**Danio rerio si:ch211-236l14.3 – Carnitine palmitoyltransferase 1Ab (liver)**

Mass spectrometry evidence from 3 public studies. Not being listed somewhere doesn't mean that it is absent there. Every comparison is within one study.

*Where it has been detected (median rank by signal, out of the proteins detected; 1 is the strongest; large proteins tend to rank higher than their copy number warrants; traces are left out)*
heart ventricle | no. 120 of 440 (1 study)
larval trunk | no. 1800 of 5700 (1 study)
larva | no. 910 of 1300 (1 study)

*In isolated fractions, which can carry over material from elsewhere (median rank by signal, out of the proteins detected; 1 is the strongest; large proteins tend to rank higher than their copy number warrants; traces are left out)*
heart ventricle, half-decellularized extracellular matrix | no. 80 of 370 (1 study)
heart ventricle, decellularized extracellular matrix | no. 84 of 360 (1 study)

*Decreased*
eif2b3 knockout vs wild type — deyolked whole zebrafish larvae — 1.4× (n=3)

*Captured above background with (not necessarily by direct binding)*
fully decellularized vs native whole ventricles — ventricles of adult zebrafish hearts — 1.7× (n=3)
half-decellularized vs native whole ventricles — ventricles of adult zebrafish hearts — 1.9× (n=3)